# Homo sapiens UFL1 E3 UFM1-protein ligase 1 (entries 1 to 258 of 1033)

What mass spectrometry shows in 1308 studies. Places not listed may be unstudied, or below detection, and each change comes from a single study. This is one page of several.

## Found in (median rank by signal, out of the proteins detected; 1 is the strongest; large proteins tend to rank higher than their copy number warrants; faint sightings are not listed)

- MCF7-TR cells; no. 150 of 3100 (1 study)
- HBLAK cells; no. 160 of 2400 (1 study)
- N/TERT-1 keratinocytes; no. 280 of 6900 (1 study)
- SW1710 cells; no. 190 of 2500 (1 study)
- synovial membrane; no. 340 of 7000 (1 study)
- GSC456 glioblastoma stem cells; no. 360 of 7000 (1 study)
- MCF7 and T47D cells; no. 380 of 7400 (1 study)
- mesangial cells; no. 370 of 6800 (1 study)
- VM-Cub-1 cells; no. 240 of 2400 (1 study)
- exocrine pancreas; no. 370 of 5800 (2 studies, 310 to 440)
- proximal tubular epithelial cells; no. 400 of 6400 (1 study)
- SNU-C5 cells (Homo sapiens with Escherichia coli); no. 480 of 9100 (1 study)
- SNU-C5 cells; no. 470 of 8000 (1 study)
- NUGC-4 cells; no. 260 of 2300 (1 study)
- fibroblasts (Homo sapiens with Human betaherpesvirus 5); no. 450 of 6900 (1 study)
- osteoblasts; no. 460 of 7100 (1 study)
- pleura; no. 410 of 5500 (1 study)
- Hep3B2.1-7 cells; no. 450 of 6600 (1 study)
- bone marrow plasma cells; no. 400 of 4900 (2 studies, 140 to 650)
- pancreatic neuroendocrine neoplasm; no. 500 of 7000 (1 study)
- SNU-423 cells; no. 500 of 6600 (1 study)
- fibroblasts (Homo sapiens with Murine respirovirus); no. 540 of 7300 (1 study)
- pancreatic islets; no. 440 of 4700 (3 studies, 280 to 650)
- TT cells; no. 580 of 8100 (1 study)
- MRC-5 cells (Homo sapiens with Simian adenovirus Y25 with Severe acute respiratory syndrome coronavirus 2); no. 510 of 5900 (1 study)
- iPSC-derived neural cells; no. 600 of 8300 (1 study)
- nasal mucosa; no. 420 of 4000 (1 study)
- SaOS-2 cells; no. 490 of 5400 (2 studies, 340 to 650)
- iPSC-derived neuronal cells; no. 590 of 7600 (1 study)
- RMG-1 cells; no. 340 of 2500 (1 study)
- pancreas; no. 410 of 3600 (6 studies, 240 to 840)
- SU.86.86 cells; no. 610 of 7900 (1 study)
- HFFF2 cells; no. 560 of 6700 (1 study)
- giant cell tumor of bone cells; no. 580 of 7000 (1 study)
- peripheral blood mononuclear cells; no. 540 of 5900 (5 studies, 280 to 1800)
- testis; no. 440 of 3900 (2 studies, 400 to 470)
- NALM-6 cells; no. 640 of 8100 (1 study)
- RT-112 cells; no. 360 of 2600 (1 study)
- bladder cancer cell lines; no. 500 of 4900 (1 study)
- prostate tumor orthograft (Homo sapiens with Mus musculus); no. 400 of 3000 (1 study)
- bone marrow mesenchymal stem cells; no. 540 of 5500 (2 studies, 340 to 750)
- Merkel cell carcinoma xenograft tumor (Homo sapiens with Mus musculus); no. 770 of 11000 (1 study)
- iPSC-derived cardioids; no. 500 of 4600 (1 study)
- kidney tubular epithelial cells; no. 720 of 9200 (1 study)
- A549-hACE2 cells (Homo sapiens with Severe acute respiratory syndrome coronavirus 2); no. 640 of 6700 (1 study)
- AGS cells; no. 570 of 5300 (3 studies, 510 to 2100)
- NCI-H929 cells; no. 720 of 8500 (1 study)
- A549-hACE2 cells; no. 640 of 6700 (1 study)
- PEO1 cells; no. 620 of 6300 (1 study)
- LS180 cells; no. 830 of 11000 (1 study)
- HFFF2 cells (Homo sapiens with Human betaherpesvirus 5); no. 660 of 6800 (1 study)
- K029A cells; no. 650 of 6600 (1 study)
- placenta barrier model; no. 680 of 7000 (1 study)
- HaCaT cells (Homo sapiens with Human alphaherpesvirus 1); no. 630 of 5800 (1 study)
- HFFF-TERT fibroblasts (Homo sapiens with Human betaherpesvirus 5); no. 700 of 7000 (2 studies, 520 to 870)
- valve interstitial cells; no. 730 of 7600 (1 study)
- cancer cell lines; no. 720 of 6900 (2 studies, 660 to 780)
- kidney tubules; no. 610 of 5000 (1 study)
- TIG-3 cells; no. 710 of 6700 (1 study)
- patient-derived tumoroids; no. 710 of 6600 (1 study)
- cervical squamous cell carcinoma cells; no. 700 of 6300 (1 study)
- osteosarcoma cells; no. 740 of 7100 (1 study)
- Tig120 fibroblasts; no. 520 of 3500 (1 study)
- pericytes; no. 720 of 6500 (1 study)
- iris; no. 470 of 2800 (1 study)
- thyroid gland; no. 570 of 4000 (3 studies, 270 to 1000)
- articular chondrocytes; no. 770 of 7200 (1 study)
- liver spheroids; no. 710 of 5900 (1 study)
- iPSC-derived endothelial cells; no. 760 of 6700 (1 study)
- prostate cancer cells; no. 780 of 7100 (3 studies, 370 to 1100)
- 1BR3-hTERT cells; no. 800 of 7400 (1 study)
- LM2 cells; no. 790 of 7400 (1 study)
- urothelial tumoroids; no. 570 of 3800 (1 study)
- fibroblasts (Homo sapiens with human cytomegalovirus); no. 760 of 6600 (1 study)
- intestinal epithelial cell monolayers; no. 690 of 5500 (1 study)
- GP2d cells; no. 730 of 6200 (1 study)
- Huh7 cells (Homo sapiens with SARS coronavirus); no. 750 of 6500 (1 study)
- midbrain organoids; no. 740 of 6300 (1 study)
- tumor; no. 740 of 6200 (1 study)
- NCI-H1568 cells; no. 790 of 7200 (1 study)
- HFFF-TERT fibroblasts; no. 780 of 6900 (2 studies, 710 to 840)
- 1411H cells; no. 430 of 2100 (1 study)
- renal proximal tubular epithelial cells; no. 830 of 7500 (1 study)
- circulating osteoprogenitor cells; no. 510 of 2900 (1 study)
- CD4+ T cells; no. 840 of 7700 (3 studies, 580 to 1100)
- LS1034 cells; no. 850 of 7900 (1 study)
- KM12L4a cells; no. 720 of 5600 (1 study)
- CD4+CCR6+ T cells; no. 680 of 5000 (1 study)
- NCI-H660 cells; no. 940 of 9500 (1 study)
- cultured cancer cells; no. 890 of 8300 (1 study)
- urothelial cells; no. 850 of 7500 (1 study)
- cancer-associated fibroblasts; no. 800 of 6700 (2 studies, 550 to 1100)
- HFFF-TERT fibroblasts (Homo sapiens with Vaccinia virus); no. 820 of 6900 (2 studies, 760 to 870)
- organotypic epidermis; no. 800 of 6700 (1 study)
- LNCaP cells; no. 700 of 5000 (8 studies, middle half 620 to 860)
- Flp-In T-REx 293 cells; no. 900 of 8300 (1 study)
- LNCaP AI cells; no. 810 of 6700 (1 study)
- iPSC-derived astrocytes (Homo sapiens with JC polyomavirus); no. 870 of 7600 (1 study)
- renal proximal tubular epithelial cells (Homo sapiens with BK polyomavirus); no. 860 of 7500 (1 study)
- urothelial cells (Homo sapiens with BK polyomavirus); no. 870 of 7500 (1 study)
- enteroids; no. 800 of 6300 (1 study)
- gastric cancer cell lines; no. 880 of 7500 (1 study)
- kidney tubulointerstitium; no. 840 of 6800 (1 study)
- BT-549 cells; no. 850 of 7000 (3 studies, 830 to 900)
- breast tumor; no. 660 of 4100 (7 studies, 590 to 1400)
- KM12 cells; no. 770 of 5500 (2 studies, 720 to 810)
- differentiated neural progenitor cells; no. 800 of 5900 (1 study)
- SW1463 cells; no. 960 of 8600 (1 study)
- ABC-1 cells; no. 600 of 3300 (1 study)
- chronic lymphocytic leukemia cells; no. 660 of 3800 (3 studies, 510 to 1000)
- THP-1 macrophages (Homo sapiens with Vaccinia virus); no. 910 of 7200 (1 study)
- Huh7 cells (Homo sapiens with MERS coronavirus); no. 890 of 6900 (1 study)
- RERF-LC-KJ cells; no. 620 of 3300 (1 study)
- HFF-1 cells (Homo sapiens with Human betaherpesvirus 5); no. 780 of 5100 (1 study)
- astrocytes (Homo sapiens with Human immunodeficiency virus 1 with Severe acute respiratory syndrome coronavirus 2); no. 820 of 5600 (1 study)
- metastatic pancreatic ductal adenocarcinoma tumor; no. 920 of 7000 (1 study)
- 293T cells (Homo sapiens with Severe acute respiratory syndrome coronavirus 2); no. 960 of 7600 (1 study)
- pericytes (Homo sapiens with Human immunodeficiency virus 1 with Severe acute respiratory syndrome coronavirus 2); no. 890 of 6500 (1 study)
- Hs 578T cells; no. 840 of 5600 (2 studies, 550 to 1100)
- T2 cells; no. 770 of 4700 (1 study)
- ovarian carcinoma; no. 750 of 4400 (1 study)
- WM239A cells; no. 960 of 7200 (1 study)
- HFFF-TERT fibroblasts (Homo sapiens with human cytomegalovirus); no. 870 of 5800 (1 study)
- SUM159PT cells; no. 860 of 5600 (5 studies, 750 to 1600)
- OCI-Ly1 cells; no. 1000 of 7900 (1 study)
- honeycomb cyst airway; no. 680 of 3500 (1 study)
- cartilage chondrocytes; no. 640 of 3100 (1 study)
- ovarian tumor; no. 990 of 7300 (3 studies, 430 to 1200)
- CD8+ CAR-T cells; no. 930 of 6400 (1 study)
- D283 Med cells; no. 1100 of 9600 (1 study)
- AML blasts; no. 890 of 5800 (2 studies, 740 to 1000)
- cardiac microtissue; no. 680 of 3300 (1 study)
- iPSC-derived cardiac cells; no. 970 of 6800 (1 study)
- memory T cells; no. 880 of 5500 (1 study)
- ovarian clear cell carcinoma cells; no. 920 of 6100 (1 study)
- Ewing sarcoma xenograft tumors (Homo sapiens with Mus musculus); no. 890 of 5600 (1 study)
- urothelial tumor cells; no. 730 of 3700 (1 study)
- pancreatic stroma; no. 870 of 5300 (1 study)
- hepatic stellate cells; no. 960 of 6400 (1 study)
- CHP-212 cells; no. 520 of 1900 (1 study)
- skin tumor; no. 970 of 6500 (1 study)
- KYSE-270 cells; no. 1100 of 8300 (1 study)
- A673 cells; no. 930 of 5900 (2 studies, 900 to 970)
- lymphoma cell lines; no. 1200 of 9100 (1 study)
- naive T cells; no. 900 of 5400 (1 study)
- BJ fibroblasts; no. 610 of 2500 (1 study)
- pericytes (Homo sapiens with Severe acute respiratory syndrome coronavirus 2); no. 990 of 6500 (1 study)
- craniopharyngioma; no. 740 of 3600 (1 study)
- astrocytes (Homo sapiens with Severe acute respiratory syndrome coronavirus 2); no. 920 of 5600 (1 study)
- ileum; no. 740 of 3500 (1 study)
- HMy2.C1R cells; no. 1100 of 7700 (1 study)
- MDA-MB-435 cells; no. 560 of 2000 (1 study)
- KBM-7 cells; no. 1100 of 7500 (1 study)
- liver sinusoidal endothelial cells; no. 1000 of 6800 (1 study)
- Caco-2 cells; no. 910 of 5200 (5 studies, 780 to 1800)
- differentiated neurons; no. 720 of 3200 (1 study)
- embryoid bodies; no. 1100 of 7200 (1 study)
- B cells; no. 850 of 4400 (2 studies, 570 to 1100)
- stem cell-derived cerebral organoids; no. 970 of 5600 (1 study)
- pancreatic duct-like organoids; no. 940 of 5200 (2 studies, 780 to 1100)
- nasal epithelium ALI culture; no. 860 of 4300 (1 study)
- RS4;11 cells; no. 1000 of 5800 (1 study)
- nasal epithelium ALI culture (Homo sapiens with Severe acute respiratory syndrome coronavirus 2); no. 860 of 4300 (1 study)
- colon organoids; no. 970 of 5400 (2 studies, 650 to 1300)
- JJN-3 cells; no. 1200 of 8400 (1 study)
- myospheres; no. 660 of 2500 (1 study)
- epidermal keratinocytes; no. 780 of 3400 (2 studies, 590 to 960)
- A549 cells (Homo sapiens with Simian adenovirus Y25 with Severe acute respiratory syndrome coronavirus 2); no. 1100 of 6400 (1 study)
- peripheral blood leukemia cells; no. 1000 of 5600 (3 studies, 830 to 1100)
- TEX cells; no. 1100 of 6800 (1 study)
- lymphoblastoid cells; no. 820 of 3600 (2 studies, 730 to 900)
- Calu-3 cells; no. 1200 of 7400 (2 studies, 740 to 1600)
- RD cells; no. 1200 of 7700 (2 studies, 1100 to 1400)
- intestine; no. 700 of 2600 (1 study)
- hCMEC/D3 cells; no. 1000 of 5500 (2 studies, 280 to 1800)
- jejunal enterocytes; no. 1100 of 6200 (1 study)
- pancreatic tumor epithelium; no. 780 of 3200 (1 study)
- OV231 cells; no. 1200 of 7200 (1 study)
- Expi293F cells; no. 810 of 3400 (1 study)
- DKFZ-BT40 cells; no. 1000 of 5600 (1 study)
- lentoid bodies; no. 1300 of 8700 (1 study)
- hepatocytes; no. 830 of 3500 (7 studies, 620 to 1300)
- fibroblasts; no. 1100 of 5700 (6 studies, 540 to 1300)
- RC-K8 cells; no. 1200 of 7800 (1 study)
- HUVEC; no. 1100 of 6500 (5 studies, 1000 to 2100)
- hTERT RPE-1 cells; no. 1200 of 7100 (3 studies, 570 to 1500)
- T24 cells; no. 1100 of 5700 (3 studies, 780 to 1300)
- MRC-5 cells; no. 970 of 4700 (2 studies, 550 to 1400)
- bone marrow stromal stem cells; no. 860 of 3700 (1 study)
- DKFZ-BT66 cells; no. 1100 of 5700 (1 study)
- glioblastoma cells; no. 1100 of 6400 (5 studies, 1100 to 2300)
- BT-474 cells; no. 1100 of 5800 (4 studies, 800 to 1600)
- SK-MEL-28 cells; no. 1200 of 7000 (2 studies, 1100 to 1200)
- SKOV3-IP1 cells; no. 1100 of 6300 (1 study)
- OECM-1 cells; no. 1200 of 6700 (1 study)
- ARPE-19 cells; no. 1200 of 6600 (2 studies, 660 to 1700)
- iPSC-derived astrocytes; no. 1200 of 6800 (4 studies, 460 to 1800)
- peripheral blood AML blasts; no. 1100 of 5500 (1 study)
- HSMM-C3 cells; no. 930 of 4100 (1 study)
- OVCAR-3 cells; no. 1400 of 8700 (2 studies, 1000 to 1700)
- colon goblet cells; no. 1200 of 6800 (1 study)
- HCCLM3 cells; no. 1100 of 5800 (1 study)
- kidney cortex; no. 1000 of 4600 (2 studies, 760 to 1200)
- endothelial cells; no. 760 of 2700 (2 studies, 610 to 910)
- MEL202 R625G-DEG cells; no. 1300 of 7900 (1 study)
- iPSC-derived macrophages; no. 990 of 4500 (4 studies, 920 to 1500)
- breast; no. 960 of 4200 (4 studies, 600 to 1500)
- adrenal gland; no. 1200 of 6300 (3 studies, 1000 to 1700)
- Calu-3 cells (Homo sapiens with Severe acute respiratory syndrome coronavirus 2); no. 1300 of 7400 (4 studies, 620 to 1900)
- colorectal cancer organoids; no. 1200 of 6200 (3 studies, 760 to 1500)
- mammary xenograft tumor (Homo sapiens with Mus musculus); no. 1300 of 8100 (1 study)
- Huh7 cells (Homo sapiens with Severe acute respiratory syndrome coronavirus 2); no. 1200 of 5900 (2 studies, 720 to 1600)
- MKL-1 cells (Homo sapiens with Merkel cell polyomavirus); no. 950 of 3900 (1 study)
- prostate; no. 1000 of 4700 (2 studies, 500 to 1600)
- BT-20 cells; no. 1200 of 6000 (2 studies, 710 to 1600)
- dentate gyrus; no. 1100 of 4900 (1 study)
- dermal microvascular endothelial cells; no. 1300 of 6700 (2 studies, 740 to 1800)
- dermal fibroblasts; no. 1100 of 5300 (10 studies, middle half 910 to 1300)
- lung tumor; no. 1100 of 4700 (5 studies, 550 to 1200)
- jejunal mucosa; no. 1200 of 6400 (1 study)
- intestinal organoid monolayers (Homo sapiens with microbial community); no. 1200 of 6300 (1 study)
- jejunal enteroids; no. 1300 of 6700 (1 study)
- PSN1 cells; no. 1500 of 8900 (1 study)
- UT-7 cells; no. 1200 of 5900 (1 study)
- iPSC-derived retinal pigment epithelium; no. 1400 of 7600 (1 study)
- EOL-1 cells; no. 1200 of 5900 (1 study)
- HPNE cells; no. 1100 of 4900 (1 study)
- 1321N1 cells; no. 1600 of 11000 (1 study)
- skeletal muscle myotubes; no. 910 of 3400 (2 studies, 480 to 1300)
- HLE-B3 cells; no. 1100 of 4600 (1 study)
- H1299 cells; no. 1300 of 7300 (3 studies, 710 to 1800)
- intermediate monocytes; no. 1000 of 4100 (1 study)
- bone marrow-derived mesenchymal stromal cells; no. 400 of 650 (1 study)
- transplanted colon organoids; no. 1100 of 4700 (1 study)
- neural stem cells; no. 1400 of 8400 (2 studies, 1300 to 1600)
- stem cell-derived cardiomyocyte aggregates; no. 990 of 4000 (1 study)
- GAMG cells; no. 1300 of 7000 (2 studies, 1100 to 1500)
- CD4+ CAR-T cells; no. 1100 of 5100 (1 study)
- THP-1 macrophages; no. 1100 of 4800 (8 studies, middle half 870 to 1300)
- T-ALL cells; no. 1100 of 4800 (2 studies, 470 to 1700)
- MOLM-13 cells; no. 1200 of 5800 (3 studies, 750 to 1600)
- PeTa cells; no. 970 of 3700 (1 study)
- CD34+ hematopoietic stem/progenitor cells; no. 1300 of 7000 (1 study)
- U1 cells (Homo sapiens with Human immunodeficiency virus 1); no. 1300 of 6400 (1 study)
- liver; no. 1100 of 4700 (21 studies, middle half 980 to 1300)
- SKM-1 cells; no. 1200 of 6000 (1 study)
- UM-UC-3 cells; no. 1000 of 4100 (2 studies, 890 to 1200)
- low-grade serous ovarian cancer cells; no. 940 of 3400 (1 study)
- NBL-S cells; no. 1000 of 3900 (1 study)
- oral squamous cell carcinoma; no. 1100 of 4600 (1 study)
- NLF cells; no. 980 of 3600 (1 study)
- JHOC-5 cells; no. 1400 of 6900 (2 studies, 1100 to 1600)
- MDA-MB-468 cells; no. 1200 of 5600 (5 studies, 750 to 1800)
- BJ-5ta cells; no. 1300 of 6400 (1 study)
- LP-1 cells; no. 1500 of 8100 (1 study)
- OPM-2 cells; no. 1500 of 8100 (1 study)
- U-87 MG cells; no. 1200 of 5200 (4 studies, 900 to 1600)
- adrenal medulla; no. 810 of 2400 (1 study)